**Homo sapiens Probable E3 ubiquitin-protein ligase DTX2 (DTX2)**

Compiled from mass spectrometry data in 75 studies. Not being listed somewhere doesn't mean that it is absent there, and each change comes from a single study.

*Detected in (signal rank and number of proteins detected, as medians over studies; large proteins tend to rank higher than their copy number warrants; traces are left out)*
  SCaBER cells; rank 1000 of 5400 (1 study)
  colorectal tumor; rank 2600 of 10000 (1 study)
  fibroblastic foci; rank 1700 of 2700 (1 study)
  A549-ACE2 cells (Homo sapiens with Severe acute respiratory syndrome-related coronavirus); rank 2600 of 5700 (1 study)
  bronchial epithelial cells (Homo sapiens with Severe acute respiratory syndrome coronavirus 2); rank 2800 of 5400 (1 study)
  bronchial epithelial cells (Homo sapiens with Severe acute respiratory syndrome-related coronavirus); rank 2800 of 5400 (1 study)
  2-cell embryo; rank 3100 of 6100 (1 study)
  bronchial epithelial cells; rank 3100 of 5500 (1 study)
  SU.86.86 cells; rank 3700 of 7900 (1 study)
  mesenchymal stem cells; rank 3400 of 6800 (1 study)
  iPSC-derived macrophages; rank 4100 of 9100 (1 study)
  glioma stem cells; rank 3600 of 7000 (1 study)
  A549-ACE2 cells (Homo sapiens with Severe acute respiratory syndrome coronavirus 2); rank 3400 of 6000 (2 studies, 2700 to 4100)
  A549 cells; rank 3900 of 7800 (6 studies, 2800 to 6100)
  1321N1 cells; rank 4600 of 11000 (1 study)
  iPSC-derived endothelial cells; rank 3700 of 6700 (1 study)
  NCI-H292 cells; rank 3400 of 6000 (1 study)
  LM2 cells; rank 3900 of 7400 (1 study)
  A549-ACE2 cells; rank 3500 of 6000 (2 studies, 2900 to 4100)
  A549 cells (Homo sapiens with Simian adenovirus Y25 with Severe acute respiratory syndrome coronavirus 2); rank 3700 of 6400 (1 study)
  MDA-MB-468 cells; rank 4800 of 11000 (1 study)
  HCCLM3 cells; rank 3500 of 5800 (1 study)
  head and neck squamous cell carcinoma tumor; rank 4500 of 9200 (1 study)
  transplanted colon organoids; rank 3200 of 4700 (1 study)
  prostate cancer organoids; rank 4100 of 7100 (1 study)
  induced pluripotent stem cells; rank 4100 of 7300 (7 studies, 3600 to 6300)
  LS180 cells; rank 5100 of 11000 (1 study)
  microglia; rank 4200 of 7200 (1 study)
  EBC-1 cells; rank 4200 of 7100 (1 study)
  A549 cells (Homo sapiens with Human adenovirus C serotype 5); rank 3800 of 5600 (1 study)
  Panc 10.05 cells; rank 3700 of 5500 (1 study)
  HEK293 cells; rank 5600 of 11000 (1 study)
  glioblastoma cells; rank 4500 of 7200 (1 study)
  A549 cells (Homo sapiens with Influenza A virus); rank 5000 of 8800 (2 studies, 4500 to 5600)
  enteroids; rank 4400 of 6300 (1 study)
  embryonic stem cells; rank 4700 of 7200 (1 study)
  K562 cells; rank 4900 of 7400 (2 studies, 4600 to 5200)
  MCF7 cells; rank 5100 of 7800 (1 study)
  NCI-H1975 cells; rank 5200 of 7900 (1 study)
  HCT116 cells; rank 5500 of 8700 (3 studies, 340 to 5600)
  A431 cells; rank 5200 of 7900 (1 study)
  GAMG cells; rank 5100 of 7400 (1 study)
  melanoma cells; rank 5100 of 7400 (1 study)
  U2OS cells; rank 5800 of 9300 (2 studies, 5500 to 6200)
  Huh7 cells; rank 6400 of 11000 (1 study)
  SK-MEL-2 cells; rank 5600 of 8000 (1 study)
  embryoid bodies; rank 6200 of 9500 (1 study)
  SW1463 cells; rank 5900 of 8600 (1 study)
  MDA-MB-231 cells; rank 6200 of 9300 (3 studies, 4100 to 6400)
  HaCaT cells; rank 6100 of 9000 (2 studies, 5700 to 6500)
  SK-MEL-28 cells; rank 7200 of 11000 (1 study)
  iPSC-derived cardiomyocytes; rank 7500 of 11000 (1 study)

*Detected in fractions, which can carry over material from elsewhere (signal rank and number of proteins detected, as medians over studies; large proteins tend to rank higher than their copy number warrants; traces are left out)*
  MDA-MB-231 cells, extracellular vesicles; rank 240 of 1900 (1 study)
  A549 cells, early endosomes (Homo sapiens with Influenza A virus); rank 2100 of 7400 (1 study)

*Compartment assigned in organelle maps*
  nucleus; NCI-H1568 cells, NCI-H1975 cells, NCI-H2009 cells

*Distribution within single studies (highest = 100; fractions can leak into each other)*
  pancreas cancer cell lines 100, stomach cancer cell lines 80, large intestine cancer cell lines 70, upper aerodigestive tract cancer cell lines 62, down to ovary cancer cell lines 33
  BT-549 cells 100, HCC1954 cells 71, HCC1187 cells 63, HCC1937 cells 57, down to MCF7 cells 29
  SUM149PT cells 100, MDA-MB-157 cells 96, HCC1143 cells 87, HCC1419 cells 63, down to CAL-51 cells 37
  BT-549 cells 100, MDA-MB-231 cells 59, HCC1599 cells 56, MDA-MB-453 cells 48, down to SUM185PE cells 35
  TANOUE cells 100, COG-LL-402h cells 94, Kasumi-2 cells 82, Kasumi-10 cells 79, down to Kasumi-9 cells 7
  SU.86.86 cells 100, TT cells 2
  fractions of MDA-MB-231 cells: small extracellular vesicles 100, blebbisomes 36, large extracellular vesicles 33, motile vesicles 31

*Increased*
  osteogenic induction for 14 days vs growth medium (day 0), mock control cells — human ASC/TERT1 adipose-derived mesenchymal stem cells carrying an empty vector — 3.2x (n=3)
  20 µM E2 vs untreated — human BT474 breast cancer cells — 2.3x (n=4)
  FBL knockdown vs scrambled control, 96 h — cultured human cells — 1.7x (n=3)
  iPSC-derived endothelial cells (day 21) vs undifferentiated iPSCs — human iPSC-derived endothelial cells vs human induced pluripotent stem cells — 4.9x (n=3)
  LPS (24 h) vs unstimulated — human iPSC-derived macrophages (KOLF2 line) differentiated in culture — 1.9x (n=3)
  lung tumor vs normal tumor-adjacent tissue — lung tissue of non-small cell lung cancer patients — 3.4x (n=25)

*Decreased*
  EBV infection (2 days) vs uninfected — primary B cells isolated from human peripheral blood and cultured — 1.5x (n=3)
  EBV infection (4 days) vs uninfected — primary B cells isolated from human peripheral blood and cultured — 1.6x (n=3)
  EBV infection (7 days) vs uninfected — primary B cells isolated from human peripheral blood and cultured — 1.4x (n=3)
  EBV infection (14 days) vs uninfected — primary B cells isolated from human peripheral blood and cultured — 1.5x (n=3)
  EBV infection (28 days) vs uninfected — primary B cells isolated from human peripheral blood and cultured — 1.6x (n=3)
  cortical organoids (IDMA medium) vs undifferentiated iPSCs — 10-week cortical organoids differentiated from human induced pluripotent stem cells vs human induced pluripotent stem cells (UCLiOO017-A-1 line) — quantified only in iPSC (n=3)
  embryoid bodies vs iPSCs — embryoid bodies differentiated from human hi12 iPSCs vs human hi12 induced pluripotent stem cells — 2.4x (n=3)
  embryoid body differentiation vs undifferentiated stem cells — embryoid bodies differentiated from human H9 embryonic stem cells vs human H9 embryonic stem cells — 1.3x (n=3)
  5 µM FRB44 vs untreated — patient-derived GNS166 glioma stem cells cultured as adherent neural stem cell cultures — 2.3x (n=4)
  5 µM FRB56 vs untreated — patient-derived GNS166 glioma stem cells cultured as adherent neural stem cell cultures — 2x (n=4)
  chronic heat stress 39 °C for 1 day vs 37 °C, wild type — human HEK293T cells — 1.6x (n=3)
  chronic heat stress 39 °C for 4 days vs 37 °C, wild type — human HEK293T cells — 1.6x (n=3)
  chronic heat stress 39 °C for 1 day vs 37 °C, Hsp90α knockout — human HEK293T cells — 1.6x (n=3)
  chronic heat stress 39 °C for 4 days vs 37 °C, Hsp90β knockout — human HEK293T cells — 1.9x (n=3)
  Inflachromene (5 days) vs untreated — proliferative early-passage human IMR90 lung fibroblasts — 1.7x (n=3)
  replicative senescence vs proliferative cells — human IMR90 lung fibroblasts — 1.5x (n=4)
  day 1 vs day 0 of neuronal differentiation — H9 human embryonic stem cells differentiating into induced neurons by NGN2 induction — 2.2x (n=2)
  day 2 vs day 0 of neuronal differentiation — H9 human embryonic stem cells differentiating into induced neurons by NGN2 induction — 2.4x (n=2)
  day 4 vs day 0 of neuronal differentiation — H9 human embryonic stem cells differentiating into induced neurons by NGN2 induction — 2.4x (n=2)
  day 6 vs day 0 of neuronal differentiation — H9 human embryonic stem cells differentiating into induced neurons by NGN2 induction — 3x (n=2); this study has 3 more such comparisons
  day 7 of neuronal induction vs undifferentiated iPSCs — human iPSC-derived cells carrying doxycycline-inducible NGN2, cultured feeder-free — 4x (n=3)
  day 14 of neuronal induction vs undifferentiated iPSCs — human iPSC-derived cells carrying doxycycline-inducible NGN2, cultured feeder-free — 2.2x (n=3)
  day 3 of neuronal differentiation vs undifferentiated iPSCs — human KOLF2.1J iPSCs differentiated into neurons in culture — 2x (n=5)
  day 7 of neuronal differentiation vs undifferentiated iPSCs — human KOLF2.1J iPSCs differentiated into neurons in culture — 2.3x (n=5)
  day 10 of neuronal differentiation vs undifferentiated iPSCs — human KOLF2.1J iPSCs differentiated into neurons in culture — 3.2x (n=5)
  day 14 of neuronal differentiation vs undifferentiated iPSCs — human KOLF2.1J iPSCs differentiated into neurons in culture — 4.8x (n=5); this study has 2 more such comparisons
  day 11 of differentiation vs day 0 iPSCs — human Ff-I01 iPSCs differentiated into hepatocyte-like cells in 2D culture — 1.5x (n=3)
  IFN-γ (48 h) vs no IFN-γ, both with negative control siRNA — human NCI-H1944 lung adenocarcinoma cells — 1.7x (n=3)
  temozolomide for 6 days vs untreated — human U251 glioblastoma cells under continuous temozolomide treatment — 2x (n=5)
  temozolomide for 10 days vs untreated — human U251 glioblastoma cells under continuous temozolomide treatment — 1.7x (n=5)
  temozolomide for 13 days vs untreated — human U251 glioblastoma cells under continuous temozolomide treatment — 1.5x (n=5)
  TBXT-inhibiting DARPin D4 vs control DARPin E3_5, both with IGFBP3 knockout — human UM-Chor1 chordoma cells expressing Cas9 — 1.9x (n=3)

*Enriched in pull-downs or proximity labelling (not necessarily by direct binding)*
  Ub-ADPr probe pull-down vs Ub75 control probe, without H2O2 — streptavidin pull-downs of biotinylated ubiquitin probes from human cell lysate — quantified only in Ub-ADPr no H2O2 (n=3)
  Myc-DTX2 pull-down vs empty vector — anti-Myc pull-downs from human HEK293 cells — quantified only in DTX2 (n=3)
  BioID-Myc-EYA4 pull-down vs BioID-Myc alone — streptavidin pull-downs of biotinylated proteins from human HEK293T cells expressing BioID-Myc constructs — 2.5x (n=4)

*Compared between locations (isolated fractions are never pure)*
  exomeres vs extracellular vesicle pellet, 2D culture — conditioned medium of human DiFi colorectal cancer cells — quantified only in EV pellet 2D (n=3)
  supermeres vs extracellular vesicle pellet, 2D culture — conditioned medium of human DiFi colorectal cancer cells — quantified only in EV pellet 2D (n=3)
  heavy EVs vs small EVs — conditioned medium of human DiFi colorectal cancer cells grown in a 3D hollow-fiber bioreactor — 9.6x lower (n=4)
  non-vesicular fraction vs small EVs — conditioned medium of human DiFi colorectal cancer cells grown in a 3D hollow-fiber bioreactor — quantified only in Small EVs (n=4)
  MoVes vs small EVs — extracellular vesicles from human MDA-MB-231 breast cancer cells — 3.1x lower (n=3)

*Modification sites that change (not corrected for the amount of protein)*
  S236 phosphorylation (Q86UW9): 10% serum (10 min) vs untreated — human BT-474 cells — 2.5x lower (n=4)
  S236 phosphorylation (Q86UW9): 10% serum (10 min) vs untreated — human DLD-1 cells — 2.1x higher (n=4)
  S236 phosphorylation (Q86UW9): 10% serum (10 min) vs untreated — human ML-1 cells — 1.9x higher (n=4)
  S236 phosphorylation (Q86UW9): cisplatin for 24 h vs untreated, V5-CT45 cells — human OVCAR5 ovarian cancer cells — 1.8x lower (n=4)
  S257 phosphorylation (Q86UW9): Salmonella infection (30 min) vs uninfected — human HCT116 cells — 1.5x higher (n=3)
  S360 phosphorylation (Q86UW9): 10% serum (10 min) vs untreated — human DLD-1 cells — 1.6x lower (n=4)
  S360 phosphorylation (Q86UW9): 10% serum (10 min) vs untreated — human MIA PaCa-2 cells — 2.5x lower (n=4)
  S360 phosphorylation (Q86UW9): 10% serum (10 min) vs untreated — human ML-1 cells — 2x lower (n=4)